== DNAJC19 (J domain-containing protein), Gallus gallus ==

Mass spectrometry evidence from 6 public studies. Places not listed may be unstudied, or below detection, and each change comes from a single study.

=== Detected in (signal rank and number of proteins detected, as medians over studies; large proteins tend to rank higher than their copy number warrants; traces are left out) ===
  liver  no. 1400 of 3300 (2 studies, 700 to 2100)
  DT40 cells  no. 2700 of 6100 (1 study)
  chondrogenic micromass culture  no. 2800 of 5900 (1 study)
  brain  no. 3300 of 6300 (1 study)

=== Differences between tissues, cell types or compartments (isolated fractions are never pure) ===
  migrasomes (trypsin) vs cell body, in Gallus gallus embryo cells: 1.9-fold higher (n=2)